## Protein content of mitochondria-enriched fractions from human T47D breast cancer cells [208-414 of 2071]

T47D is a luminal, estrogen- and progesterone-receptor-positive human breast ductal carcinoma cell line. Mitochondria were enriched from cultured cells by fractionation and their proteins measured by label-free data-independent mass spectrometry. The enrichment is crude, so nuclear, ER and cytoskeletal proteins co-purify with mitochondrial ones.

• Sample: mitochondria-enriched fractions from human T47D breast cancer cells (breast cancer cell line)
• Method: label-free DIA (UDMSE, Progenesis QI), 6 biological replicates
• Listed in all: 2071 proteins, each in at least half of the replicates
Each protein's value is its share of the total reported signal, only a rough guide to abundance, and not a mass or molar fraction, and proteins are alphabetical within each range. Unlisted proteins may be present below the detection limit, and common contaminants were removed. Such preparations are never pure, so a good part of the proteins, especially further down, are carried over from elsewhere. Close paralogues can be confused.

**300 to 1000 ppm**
{"Symbol": "ABCA6", "Accession": "Q8N139", "Description": "ATP-binding cassette sub-family A member 6", "Annotated in": "Golgi"}
{"Symbol": "ACADVL", "Accession": "P49748", "Description": "Very long-chain specific acyl-CoA dehydrogenase, mitochondrial", "Annotated in": "mitochondrion"}
{"Symbol": "ACSL3", "Accession": "O95573", "Description": "Fatty acid CoA ligase Acsl3", "Annotated in": "mitochondrion and peroxisome"}
{"Symbol": "ACTB/ACTG1", "Accession": "P60709", "Description": "Actin, cytoplasmic 1", "Annotated in": "cytoplasm and cytoskeleton"}
{"Symbol": "ACTBL2", "Accession": "Q562R1", "Description": "Beta-actin-like protein 2", "Annotated in": "cytoplasm and cytoskeleton"}
{"Symbol": "ACTN1", "Accession": "P12814", "Description": "Alpha-actinin-1", "Annotated in": "cytoplasm and cytoskeleton"}
{"Symbol": "ADAMTSL1", "Accession": "Q8N6G6", "Description": "ADAMTS-like protein 1", "Annotated in": "secreted and extracellular space"}
{"Symbol": "ALDH18A1", "Accession": "P54886", "Description": "Delta-1-pyrroline-5-carboxylate synthase", "Annotated in": "mitochondrion"}
{"Symbol": "ANKRD26", "Accession": "Q9UPS8", "Description": "Ankyrin repeat domain-containing protein 26", "Annotated in": ""}
{"Symbol": "ARAP1", "Accession": "Q96P48", "Description": "Arf-GAP with Rho-GAP domain, ANK repeat and PH domain-containing protein 1", "Annotated in": "cytoplasm and Golgi"}
{"Symbol": "ASPH", "Accession": "Q12797", "Description": "Aspartyl/asparaginyl beta-hydroxylase", "Annotated in": "endoplasmic reticulum and sarcoplasmic reticulum membrane"}
{"Symbol": "ATP1A3", "Accession": "P13637", "Description": "Sodium/potassium-transporting ATPase subunit alpha-3", "Annotated in": "cell membrane"}
{"Symbol": "ATP2A1", "Accession": "O14983", "Description": "Sarcoplasmic/endoplasmic reticulum calcium ATPase 1", "Annotated in": "endoplasmic reticulum and sarcoplasmic reticulum membrane"}
{"Symbol": "ATP2A2", "Accession": "P16615", "Description": "Sarcoplasmic/endoplasmic reticulum calcium ATPase 2", "Annotated in": "endoplasmic reticulum and sarcoplasmic reticulum membrane"}
{"Symbol": "ATP5F1C", "Accession": "P36542", "Description": "ATP synthase F(1) complex subunit gamma, mitochondrial", "Annotated in": "mitochondrion"}
{"Symbol": "B2M", "Accession": "P61769", "Description": "Beta-2-microglobulin", "Annotated in": "secreted and cell surface"}
{"Symbol": "BTBD7", "Accession": "Q9P203", "Description": "BTB/POZ domain-containing protein 7", "Annotated in": "nucleus"}
{"Symbol": "CAND1", "Accession": "Q86VP6", "Description": "Cullin-associated NEDD8-dissociated protein 1", "Annotated in": "cytoplasm and nucleus"}
{"Symbol": "CASP8AP2", "Accession": "Q9UKL3", "Description": "CASP8-associated protein 2", "Annotated in": "cytoplasm and nucleus"}
{"Symbol": "CAVIN1", "Accession": "Q6NZI2", "Description": "Caveolae-associated protein 1", "Annotated in": "membrane and caveola"}
{"Symbol": "CCDC146", "Accession": "Q8IYE0", "Description": "Coiled-coil domain-containing protein 146", "Annotated in": "cytoplasm and cytoskeleton"}
{"Symbol": "CCDC88A", "Accession": "Q3V6T2", "Description": "Girdin", "Annotated in": "cell membrane and cytoplasm"}
{"Symbol": "CDK13", "Accession": "Q14004", "Description": "Cyclin-dependent kinase 13", "Annotated in": "nucleus"}
{"Symbol": "CEFIP", "Accession": "Q711Q0", "Description": "Cardiac-enriched FHL2-interacting protein", "Annotated in": "cytoplasm and myofibril"}
{"Symbol": "CHD2", "Accession": "O14647", "Description": "Chromodomain-helicase-DNA-binding protein 2", "Annotated in": "nucleus"}
{"Symbol": "CLTC", "Accession": "Q00610", "Description": "Clathrin heavy chain 1", "Annotated in": "cytoplasmic vesicle membrane and membrane"}
{"Symbol": "CNTNAP3B", "Accession": "Q96NU0", "Description": "Contactin-associated protein-like 3B", "Annotated in": "membrane"}
{"Symbol": "CNTRL", "Accession": "Q7Z7A1", "Description": "Centriolin", "Annotated in": "cytoplasm and cytoskeleton"}
{"Symbol": "COL6A3", "Accession": "P12111", "Description": "Collagen alpha-3(VI) chain", "Annotated in": "secreted and extracellular space"}
{"Symbol": "COL6A5", "Accession": "A8TX70", "Description": "Collagen alpha-5(VI) chain", "Annotated in": "secreted and extracellular space"}
{"Symbol": "CTNNA2", "Accession": "P26232", "Description": "Catenin alpha-2", "Annotated in": "cell membrane and cytoplasm"}
{"Symbol": "CYC1", "Accession": "P08574", "Description": "Cytochrome c1, heme protein, mitochondrial", "Annotated in": "mitochondrion"}
{"Symbol": "DAP3", "Accession": "P51398", "Description": "Small ribosomal subunit protein mS29", "Annotated in": "mitochondrion"}
{"Symbol": "DDX20", "Accession": "Q9UHI6", "Description": "Probable ATP-dependent RNA helicase DDX20", "Annotated in": "cytoplasm and nucleus"}
{"Symbol": "DDX27", "Accession": "Q96GQ7", "Description": "Probable ATP-dependent RNA helicase DDX27", "Annotated in": "nucleus and nucleolus"}
{"Symbol": "DEGS1", "Accession": "O15121", "Description": "Sphingolipid delta(4)-desaturase DES1", "Annotated in": "mitochondrion and endoplasmic reticulum"}
{"Symbol": "DEK", "Accession": "P35659", "Description": "Protein DEK", "Annotated in": "nucleus"}
{"Symbol": "DIAPH1", "Accession": "O60610", "Description": "Protein diaphanous homolog 1", "Annotated in": "cell membrane and cell projection"}
{"Symbol": "DIAPH3", "Accession": "Q9NSV4", "Description": "Protein diaphanous homolog 3", "Annotated in": "cytoplasm and nucleus"}
{"Symbol": "DNA2", "Accession": "P51530", "Description": "DNA replication ATP-dependent helicase/nuclease DNA2", "Annotated in": "nucleus and mitochondrion"}
{"Symbol": "DNAH17", "Accession": "Q9UFH2", "Description": "Dynein axonemal heavy chain 17", "Annotated in": "cytoplasm and cytoskeleton"}
{"Symbol": "DOCK10", "Accession": "Q96BY6", "Description": "Dedicator of cytokinesis protein 10", "Annotated in": "nucleus and cytoplasm"}
{"Symbol": "DOT1L", "Accession": "Q8TEK3", "Description": "Histone-lysine N-methyltransferase, H3 lysine-79 specific", "Annotated in": "nucleus"}
{"Symbol": "DSP", "Accession": "P15924", "Description": "Desmoplakin", "Annotated in": "cell junction and desmosome"}
{"Symbol": "EDC4", "Accession": "Q6P2E9", "Description": "Enhancer of mRNA-decapping protein 4", "Annotated in": "cytoplasm and p-body"}
{"Symbol": "EEF1A2", "Accession": "Q05639", "Description": "Elongation factor 1-alpha 2", "Annotated in": "endoplasmic reticulum"}
{"Symbol": "EEF1B2", "Accession": "P24534", "Description": "Elongation factor 1-beta", "Annotated in": ""}
{"Symbol": "EHD2", "Accession": "Q9NZN4", "Description": "EH domain-containing protein 2", "Annotated in": "cell membrane and membrane"}
{"Symbol": "EIF3G", "Accession": "O75821", "Description": "Eukaryotic translation initiation factor 3 subunit G", "Annotated in": "cytoplasm and nucleus"}
{"Symbol": "EIF4B", "Accession": "P23588", "Description": "Eukaryotic translation initiation factor 4B", "Annotated in": ""}
{"Symbol": "ELAPOR1", "Accession": "Q6UXG2", "Description": "Endosome/lysosome-associated apoptosis and autophagy regulator 1", "Annotated in": "cell membrane and late endosome membrane"}
{"Symbol": "EPS15L1", "Accession": "Q9UBC2", "Description": "Epidermal growth factor receptor substrate 15-like 1", "Annotated in": "cell membrane and nucleus"}
{"Symbol": "ERLIN2", "Accession": "O94905", "Description": "Erlin-2", "Annotated in": "endoplasmic reticulum"}
{"Symbol": "ETFB", "Accession": "P38117", "Description": "Electron transfer flavoprotein subunit beta", "Annotated in": "mitochondrion"}
{"Symbol": "FAT1", "Accession": "Q14517", "Description": "Protocadherin Fat 1", "Annotated in": "cell membrane and nucleus"}
{"Symbol": "FAT4", "Accession": "Q6V0I7", "Description": "Protocadherin Fat 4", "Annotated in": "membrane"}
{"Symbol": "FCHO1", "Accession": "O14526", "Description": "F-BAR domain only protein 1", "Annotated in": "membrane and clathrin-coated pit"}
{"Symbol": "FH", "Accession": "P07954", "Description": "Fumarate hydratase, mitochondrial", "Annotated in": "mitochondrion and cytoplasm"}
{"Symbol": "FLNA", "Accession": "P21333", "Description": "Filamin-A", "Annotated in": "cytoplasm and cell cortex"}
{"Symbol": "FLNB", "Accession": "O75369", "Description": "Filamin-B", "Annotated in": "cytoplasm and cell cortex"}
{"Symbol": "FLNC", "Accession": "Q14315", "Description": "Filamin-C", "Annotated in": "cytoplasm and membrane"}
{"Symbol": "GATAD2B", "Accession": "Q8WXI9", "Description": "Transcriptional repressor p66-beta", "Annotated in": "nucleus and chromosome"}
{"Symbol": "GLUD2", "Accession": "P49448", "Description": "Glutamate dehydrogenase 2, mitochondrial", "Annotated in": "mitochondrion"}
{"Symbol": "GNS", "Accession": "P15586", "Description": "N-acetylglucosamine-6-sulfatase", "Annotated in": "lysosome"}
{"Symbol": "GOT2", "Accession": "P00505", "Description": "Aspartate aminotransferase, mitochondrial", "Annotated in": "mitochondrion and cell membrane"}
{"Symbol": "GPX1", "Accession": "P07203", "Description": "Glutathione peroxidase 1", "Annotated in": "cytoplasm and mitochondrion"}
{"Symbol": "GRPEL1", "Accession": "Q9HAV7", "Description": "GrpE protein homolog 1, mitochondrial", "Annotated in": "mitochondrion"}
{"Symbol": "H2BC19P/H2BC20P", "Accession": "Q6DRA6", "Description": "Putative histone H2B type 2-D", "Annotated in": "nucleus and chromosome"}
{"Symbol": "HERC1", "Accession": "Q15751", "Description": "Probable E3 ubiquitin-protein ligase HERC1", "Annotated in": "membrane and cytoplasm"}
{"Symbol": "HIBCH", "Accession": "Q6NVY1", "Description": "3-hydroxyisobutyryl-CoA hydrolase, mitochondrial", "Annotated in": "mitochondrion"}
{"Symbol": "HMGA1", "Accession": "P17096", "Description": "High mobility group protein HMG-I/HMG-Y", "Annotated in": "nucleus and chromosome"}
{"Symbol": "HMGN1", "Accession": "P05114", "Description": "Non-histone chromosomal protein HMG-14", "Annotated in": "nucleus and cytoplasm"}
{"Symbol": "HNRNPA1/HNRNPA1L3", "Accession": "P09651", "Description": "Heterogeneous nuclear ribonucleoprotein A1", "Annotated in": "nucleus and cytoplasm"}
{"Symbol": "HNRNPA2B1", "Accession": "P22626", "Description": "Heterogeneous nuclear ribonucleoproteins A2/B1", "Annotated in": "nucleus and nucleoplasm"}
{"Symbol": "HNRNPC", "Accession": "P07910", "Description": "Heterogeneous nuclear ribonucleoproteins C1/C2", "Annotated in": "nucleus"}
{"Symbol": "HNRNPK", "Accession": "P61978", "Description": "Heterogeneous nuclear ribonucleoprotein K", "Annotated in": "cytoplasm and nucleus"}
{"Symbol": "HSP90AA1", "Accession": "P07900", "Description": "Heat shock protein HSP 90-alpha", "Annotated in": "nucleus and cytoplasm"}
{"Symbol": "HYDIN", "Accession": "Q4G0P3", "Description": "Hydrocephalus-inducing protein homolog", "Annotated in": "cell projection and cilium"}
{"Symbol": "IARS2", "Accession": "Q9NSE4", "Description": "Isoleucine--tRNA ligase, mitochondrial", "Annotated in": "mitochondrion"}
{"Symbol": "IBTK", "Accession": "Q9P2D0", "Description": "Inhibitor of Bruton tyrosine kinase", "Annotated in": "cytoplasm and membrane"}
{"Symbol": "ICAM5", "Accession": "Q9UMF0", "Description": "Intercellular adhesion molecule 5", "Annotated in": "membrane"}
{"Symbol": "ICE2", "Accession": "Q659A1", "Description": "Little elongation complex subunit 2", "Annotated in": "nucleus"}
{"Symbol": "IDH3A", "Accession": "P50213", "Description": "Isocitrate dehydrogenase [NAD] subunit alpha, mitochondrial", "Annotated in": "mitochondrion"}
{"Symbol": "ILVBL", "Accession": "A1L0T0", "Description": "2-hydroxyacyl-CoA lyase 2", "Annotated in": "endoplasmic reticulum"}
{"Symbol": "IMMT", "Accession": "Q16891", "Description": "MICOS complex subunit MIC60", "Annotated in": "mitochondrion"}
{"Symbol": "IQGAP1", "Accession": "P46940", "Description": "Ras GTPase-activating-like protein IQGAP1", "Annotated in": "cell membrane and nucleus"}
{"Symbol": "ITGAX", "Accession": "P20702", "Description": "Integrin alpha-X", "Annotated in": "membrane"}
{"Symbol": "KATNIP", "Accession": "O60303", "Description": "Katanin-interacting protein", "Annotated in": "cytoplasm and cytoskeleton"}
{"Symbol": "KIAA0586", "Accession": "Q9BVV6", "Description": "Protein TALPID3", "Annotated in": "cytoplasm and cytoskeleton"}
{"Symbol": "KIAA1217", "Accession": "Q5T5P2", "Description": "Sickle tail protein homolog", "Annotated in": "cytoplasm and cytoskeleton"}
{"Symbol": "LETM1", "Accession": "O95202", "Description": "Mitochondrial proton/calcium exchanger protein", "Annotated in": "mitochondrion"}
{"Symbol": "LUZP1", "Accession": "Q86V48", "Description": "Leucine zipper protein 1", "Annotated in": "cytoplasm and cytoskeleton"}
{"Symbol": "MARK2", "Accession": "Q7KZI7", "Description": "Serine/threonine-protein kinase MARK2", "Annotated in": "cell membrane and cytoplasm"}
{"Symbol": "MCCC1", "Accession": "Q96RQ3", "Description": "Methylcrotonoyl-CoA carboxylase subunit alpha, mitochondrial", "Annotated in": "mitochondrion"}
{"Symbol": "MGST3", "Accession": "O14880", "Description": "Glutathione S-transferase 3, mitochondrial", "Annotated in": "mitochondrion"}
{"Symbol": "MIS18BP1", "Accession": "Q6P0N0", "Description": "Mis18-binding protein 1", "Annotated in": "nucleus and chromosome"}
{"Symbol": "MISP", "Accession": "Q8IVT2", "Description": "Mitotic interactor and substrate of PLK1", "Annotated in": "cell junction and focal adhesion"}
{"Symbol": "MRPL22", "Accession": "Q9NWU5", "Description": "Large ribosomal subunit protein uL22m", "Annotated in": "mitochondrion"}
{"Symbol": "MRPS30", "Accession": "Q9NP92", "Description": "Large ribosomal subunit protein mL65", "Annotated in": "mitochondrion"}
{"Symbol": "MTHFD1", "Accession": "P11586", "Description": "C-1-tetrahydrofolate synthase, cytoplasmic", "Annotated in": "cytoplasm"}
{"Symbol": "MTO1", "Accession": "Q9Y2Z2", "Description": "5-taurinomethyluridine-[tRNA] synthase subunit MTO1, mitochondrial", "Annotated in": "mitochondrion"}
{"Symbol": "MTUS1", "Accession": "Q9ULD2", "Description": "Microtubule-associated tumor suppressor 1", "Annotated in": "mitochondrion and Golgi"}
{"Symbol": "MYH14", "Accession": "Q7Z406", "Description": "Myosin-14", "Annotated in": ""}
{"Symbol": "MYL1", "Accession": "P05976", "Description": "Myosin light chain 1/3, skeletal muscle isoform", "Annotated in": ""}
{"Symbol": "MYL12B/MYL12A", "Accession": "O14950", "Description": "Myosin regulatory light chain 12B", "Annotated in": ""}
{"Symbol": "MYO1C", "Accession": "O00159", "Description": "Unconventional myosin-Ic", "Annotated in": "cytoplasm and nucleus"}
{"Symbol": "MYO3A", "Accession": "Q8NEV4", "Description": "Myosin-IIIa", "Annotated in": "cytoplasm and cytoskeleton"}
{"Symbol": "MYO7B", "Accession": "Q6PIF6", "Description": "Unconventional myosin-VIIb", "Annotated in": "cytoplasm and cytoskeleton"}
{"Symbol": "MYO9A", "Accession": "B2RTY4", "Description": "Unconventional myosin-IXa", "Annotated in": "membrane and cytoplasm"}
{"Symbol": "NBPF3", "Accession": "Q9H094", "Description": "NBPF family member NBPF3", "Annotated in": "cytoplasm"}
{"Symbol": "NDUFA2", "Accession": "O43678", "Description": "NADH dehydrogenase [ubiquinone] 1 alpha subcomplex subunit 2", "Annotated in": "mitochondrion"}
{"Symbol": "NDUFA5", "Accession": "Q16718", "Description": "NADH dehydrogenase [ubiquinone] 1 alpha subcomplex subunit 5", "Annotated in": "mitochondrion"}
{"Symbol": "NDUFAB1", "Accession": "O14561", "Description": "Acyl carrier protein, mitochondrial", "Annotated in": "mitochondrion"}
{"Symbol": "NDUFAF2", "Accession": "Q8N183", "Description": "NADH dehydrogenase [ubiquinone] 1 alpha subcomplex assembly factor 2", "Annotated in": "mitochondrion"}
{"Symbol": "NDUFS3", "Accession": "O75489", "Description": "NADH dehydrogenase [ubiquinone] iron-sulfur protein 3, mitochondrial", "Annotated in": "mitochondrion"}
{"Symbol": "NDUFV1", "Accession": "P49821", "Description": "NADH dehydrogenase [ubiquinone] flavoprotein 1, mitochondrial", "Annotated in": "mitochondrion"}
{"Symbol": "NEFH", "Accession": "P12036", "Description": "Neurofilament heavy polypeptide", "Annotated in": "cytoplasm and cytoskeleton"}
{"Symbol": "NEFL", "Accession": "P07196", "Description": "Neurofilament light polypeptide", "Annotated in": "cell projection and axon"}
{"Symbol": "NF1", "Accession": "P21359", "Description": "Neurofibromin", "Annotated in": "nucleus and nucleolus"}
{"Symbol": "NHERF1", "Accession": "O14745", "Description": "Na(+)/H(+) exchange regulatory cofactor NHE-RF1", "Annotated in": "cytoplasm and apical cell membrane"}
{"Symbol": "NOL10", "Accession": "Q9BSC4", "Description": "Nucleolar protein 10", "Annotated in": "nucleus and nucleolus"}
{"Symbol": "NOP56", "Accession": "O00567", "Description": "Nucleolar protein 56", "Annotated in": "nucleus and nucleolus"}
{"Symbol": "NUP210", "Accession": "Q8TEM1", "Description": "Nuclear pore membrane glycoprotein 210", "Annotated in": "nucleus and nuclear pore complex"}
{"Symbol": "OPA1", "Accession": "O60313", "Description": "Dynamin-like GTPase OPA1, mitochondrial", "Annotated in": "mitochondrion"}
{"Symbol": "PC", "Accession": "P11498", "Description": "Pyruvate carboxylase, mitochondrial", "Annotated in": "mitochondrion"}
{"Symbol": "PDE8A", "Accession": "O60658", "Description": "High affinity cAMP-specific and IBMX-insensitive 3',5'-cyclic phosphodiesterase 8A", "Annotated in": ""}
{"Symbol": "PDIA6", "Accession": "Q15084", "Description": "Protein disulfide-isomerase A6", "Annotated in": "endoplasmic reticulum and cell membrane"}
{"Symbol": "PGR", "Accession": "P06401", "Description": "Progesterone receptor", "Annotated in": "nucleus and cytoplasm"}
{"Symbol": "PLEKHA7", "Accession": "Q6IQ23", "Description": "Pleckstrin homology domain-containing family A member 7", "Annotated in": "cell junction and adherens junction"}
{"Symbol": "PLIN3", "Accession": "O60664", "Description": "Perilipin-3", "Annotated in": "lipid droplet and endosome membrane"}
{"Symbol": "PLXNB2", "Accession": "O15031", "Description": "Plexin-B2", "Annotated in": "cell membrane"}
{"Symbol": "POU2F1", "Accession": "P14859", "Description": "POU domain, class 2, transcription factor 1", "Annotated in": "nucleus"}
{"Symbol": "PRDX5", "Accession": "P30044", "Description": "Peroxiredoxin-5, mitochondrial", "Annotated in": "mitochondrion and cytoplasm"}
{"Symbol": "PTGR3", "Accession": "Q8N4Q0", "Description": "Prostaglandin reductase 3", "Annotated in": "peroxisome"}
{"Symbol": "PTPRF", "Accession": "P10586", "Description": "Receptor-type tyrosine-protein phosphatase F", "Annotated in": "membrane"}
{"Symbol": "RAB14", "Accession": "P61106", "Description": "Ras-related protein Rab-14", "Annotated in": "recycling endosome and early endosome membrane"}
{"Symbol": "RAB15", "Accession": "P59190", "Description": "Ras-related protein Rab-15", "Annotated in": "cell membrane"}
{"Symbol": "RAN", "Accession": "P62826", "Description": "GTP-binding nuclear protein Ran", "Annotated in": "nucleus and cytoplasm"}
{"Symbol": "RAPH1", "Accession": "Q70E73", "Description": "Ras-associated and pleckstrin homology domains-containing protein 1", "Annotated in": "cell membrane and cell projection"}
{"Symbol": "RB1", "Accession": "P06400", "Description": "Retinoblastoma-associated protein", "Annotated in": "nucleus and cytoplasm"}
{"Symbol": "RBMXL1", "Accession": "Q96E39", "Description": "RNA binding motif protein, X-linked-like-1", "Annotated in": "nucleus"}
{"Symbol": "RHOT2", "Accession": "Q8IXI1", "Description": "Mitochondrial Rho GTPase 2", "Annotated in": "mitochondrion"}
{"Symbol": "RPL13", "Accession": "P26373", "Description": "Large ribosomal subunit protein eL13", "Annotated in": "cytoplasm"}
{"Symbol": "RPL15", "Accession": "P61313", "Description": "Large ribosomal subunit protein eL15", "Annotated in": "cytoplasm"}
{"Symbol": "RPL28", "Accession": "P46779", "Description": "Large ribosomal subunit protein eL28", "Annotated in": "cytoplasm"}
{"Symbol": "RPL3/RPL3L", "Accession": "P39023", "Description": "Large ribosomal subunit protein uL3", "Annotated in": "nucleus and nucleolus"}
{"Symbol": "RPL7A", "Accession": "P62424", "Description": "Large ribosomal subunit protein eL8", "Annotated in": "cytoplasm"}
{"Symbol": "RPLP0", "Accession": "P05388", "Description": "Large ribosomal subunit protein uL10", "Annotated in": "nucleus and cytoplasm"}
{"Symbol": "RPLP0P6", "Accession": "Q8NHW5", "Description": "Putative ribosomal protein uL10-like", "Annotated in": ""}
{"Symbol": "RPLP1", "Accession": "P05386", "Description": "Large ribosomal subunit protein P1", "Annotated in": ""}
{"Symbol": "RPS10/RPS10P5", "Accession": "P46783", "Description": "Small ribosomal subunit protein eS10", "Annotated in": "cytoplasm and nucleus"}
{"Symbol": "RPS2", "Accession": "P15880", "Description": "Small ribosomal subunit protein uS5", "Annotated in": "cytoplasm and nucleus"}
{"Symbol": "RPS27A", "Accession": "P62979", "Description": "Ubiquitin-ribosomal protein eS31 fusion protein", "Annotated in": "cytoplasm and nucleus"}
{"Symbol": "RPS3A", "Accession": "P61247", "Description": "Small ribosomal subunit protein eS1", "Annotated in": "cytoplasm and nucleus"}
{"Symbol": "RPS4X", "Accession": "P62701", "Description": "Small ribosomal subunit protein eS4, X isoform", "Annotated in": "cytoplasm and nucleus"}
{"Symbol": "RRBP1", "Accession": "Q9P2E9", "Description": "Ribosome-binding protein 1", "Annotated in": "endoplasmic reticulum"}
{"Symbol": "SACS", "Accession": "Q9NZJ4", "Description": "Sacsin", "Annotated in": "cytoplasm"}
{"Symbol": "SAGE1", "Accession": "Q9NXZ1", "Description": "Sarcoma antigen 1", "Annotated in": "nucleus"}
{"Symbol": "SCN2A", "Accession": "Q99250", "Description": "Sodium channel protein type 2 subunit alpha", "Annotated in": "cell membrane"}
{"Symbol": "SDHB", "Accession": "P21912", "Description": "Succinate dehydrogenase [ubiquinone] iron-sulfur subunit, mitochondrial", "Annotated in": "mitochondrion"}
{"Symbol": "SLC25A4", "Accession": "P12235", "Description": "ADP/ATP translocase 1", "Annotated in": "mitochondrion and membrane"}
{"Symbol": "SLC25A5", "Accession": "P05141", "Description": "ADP/ATP translocase 2", "Annotated in": "mitochondrion and membrane"}
{"Symbol": "SMG8", "Accession": "Q8ND04", "Description": "Nonsense-mediated mRNA decay factor SMG8", "Annotated in": ""}
{"Symbol": "SNX11", "Accession": "Q9Y5W9", "Description": "Sorting nexin-11", "Annotated in": "cell membrane and endosome"}
{"Symbol": "SORBS1", "Accession": "Q9BX66", "Description": "Sorbin and SH3 domain-containing protein 1", "Annotated in": "cell junction and adherens junction"}
{"Symbol": "SPTA1", "Accession": "P02549", "Description": "Spectrin alpha chain, erythrocytic 1", "Annotated in": "cytoplasm and cytoskeleton"}
{"Symbol": "SQOR", "Accession": "Q9Y6N5", "Description": "Sulfide:quinone oxidoreductase, mitochondrial", "Annotated in": "mitochondrion"}
{"Symbol": "SRSF3", "Accession": "P84103", "Description": "Serine/arginine-rich splicing factor 3", "Annotated in": "nucleus and cytoplasm"}
{"Symbol": "SRSF7", "Accession": "Q16629", "Description": "Serine/arginine-rich splicing factor 7", "Annotated in": "nucleus and cytoplasm"}
{"Symbol": "SSR4", "Accession": "P51571", "Description": "Translocon-associated protein subunit delta", "Annotated in": "endoplasmic reticulum"}
{"Symbol": "STT3A", "Accession": "P46977", "Description": "Dolichyl-diphosphooligosaccharide--protein glycosyltransferase subunit STT3A", "Annotated in": "endoplasmic reticulum"}
{"Symbol": "STXBP5L", "Accession": "Q9Y2K9", "Description": "Syntaxin-binding protein 5-like", "Annotated in": "cytoplasm and cell membrane"}
{"Symbol": "SUCLG2", "Accession": "Q96I99", "Description": "Succinate--CoA ligase [GDP-forming] subunit beta, mitochondrial", "Annotated in": "mitochondrion"}
{"Symbol": "SURF4", "Accession": "O15260", "Description": "Surfeit locus protein 4", "Annotated in": "endoplasmic reticulum and Golgi"}
{"Symbol": "SYNM", "Accession": "O15061", "Description": "Synemin", "Annotated in": "cytoplasm and cytoskeleton"}
{"Symbol": "SYT16", "Accession": "Q17RD7", "Description": "Synaptotagmin-16", "Annotated in": ""}
{"Symbol": "TBCCD1", "Accession": "Q9NVR7", "Description": "TBCC domain-containing protein 1", "Annotated in": "cytoplasm and cytoskeleton"}
{"Symbol": "TEP1", "Accession": "Q99973", "Description": "Telomerase protein component 1", "Annotated in": "nucleus and chromosome"}
{"Symbol": "TICRR", "Accession": "Q7Z2Z1", "Description": "Treslin", "Annotated in": "nucleus"}
{"Symbol": "TJP2", "Accession": "Q9UDY2", "Description": "Tight junction protein 2", "Annotated in": "cell junction and adherens junction"}
{"Symbol": "TKT", "Accession": "P29401", "Description": "Transketolase", "Annotated in": ""}
{"Symbol": "TLN1", "Accession": "Q9Y490", "Description": "Talin-1", "Annotated in": "cell projection and ruffle membrane"}
{"Symbol": "TLN2", "Accession": "Q9Y4G6", "Description": "Talin-2", "Annotated in": "cytoplasm and cell junction"}
{"Symbol": "TMPO", "Accession": "P42166", "Description": "Lamina-associated polypeptide 2, isoform alpha", "Annotated in": "nucleus and chromosome"}
{"Symbol": "TMT1A", "Accession": "Q9H8H3", "Description": "Thiol S-methyltransferase TMT1A", "Annotated in": "lipid droplet and endoplasmic reticulum"}
{"Symbol": "TOGARAM1", "Accession": "Q9Y4F4", "Description": "TOG array regulator of axonemal microtubules protein 1", "Annotated in": "cell projection and cilium"}
{"Symbol": "TOPBP1", "Accession": "Q92547", "Description": "DNA topoisomerase 2-binding protein 1", "Annotated in": "nucleus and chromosome"}
{"Symbol": "TOR1AIP1", "Accession": "Q5JTV8", "Description": "Torsin-1A-interacting protein 1", "Annotated in": "nucleus"}
{"Symbol": "TPI1", "Accession": "P60174", "Description": "Triosephosphate isomerase", "Annotated in": "cytoplasm"}
{"Symbol": "TRAP1", "Accession": "Q12931", "Description": "Heat shock protein 75 kDa, mitochondrial", "Annotated in": "mitochondrion"}
{"Symbol": "TRAPPC11", "Accession": "Q7Z392", "Description": "Trafficking protein particle complex subunit 11", "Annotated in": "Golgi"}
{"Symbol": "TRIP11", "Accession": "Q15643", "Description": "Thyroid receptor-interacting protein 11", "Annotated in": "Golgi and cytoplasm"}
{"Symbol": "TRPM3", "Accession": "Q9HCF6", "Description": "Transient receptor potential cation channel subfamily M member 3", "Annotated in": "cell membrane"}
{"Symbol": "TRPM6", "Accession": "Q9BX84", "Description": "Transient receptor potential cation channel subfamily M member 6", "Annotated in": "cell membrane and apical cell membrane"}
{"Symbol": "TRPS1", "Accession": "Q9UHF7", "Description": "Zinc finger transcription factor Trps1", "Annotated in": "nucleus"}
{"Symbol": "TSFM", "Accession": "P43897", "Description": "Elongation factor Ts, mitochondrial", "Annotated in": "mitochondrion"}
{"Symbol": "TSPO", "Accession": "P30536", "Description": "Translocator protein", "Annotated in": "mitochondrion"}
{"Symbol": "TTC14", "Accession": "Q96N46", "Description": "Tetratricopeptide repeat protein 14", "Annotated in": ""}
{"Symbol": "U2SURP", "Accession": "O15042", "Description": "U2 snRNP-associated SURP motif-containing protein", "Annotated in": "nucleus"}
{"Symbol": "UACA", "Accession": "Q9BZF9", "Description": "Uveal autoantigen with coiled-coil domains and ankyrin repeats", "Annotated in": "nucleus and cytoplasm"}
{"Symbol": "UNC13C", "Accession": "Q8NB66", "Description": "Protein unc-13 homolog C", "Annotated in": "cytoplasm and membrane"}
{"Symbol": "UQCRH/UQCRHL", "Accession": "P07919", "Description": "Cytochrome b-c1 complex subunit 6, mitochondrial", "Annotated in": "mitochondrion"}
{"Symbol": "UTRN", "Accession": "P46939", "Description": "Utrophin", "Annotated in": "postsynaptic cell membrane and cytoplasm"}
{"Symbol": "VPS13C", "Accession": "Q709C8", "Description": "Intermembrane lipid transfer protein VPS13C", "Annotated in": "mitochondrion and lipid droplet"}
{"Symbol": "WEE1", "Accession": "P30291", "Description": "Wee1-like protein kinase", "Annotated in": "nucleus"}
{"Symbol": "YWHAG", "Accession": "P61981", "Description": "14-3-3 protein gamma", "Annotated in": "cytoplasm and cytosol"}
{"Symbol": "ZNF644", "Accession": "Q9H582", "Description": "Zinc finger protein 644", "Annotated in": "nucleus"}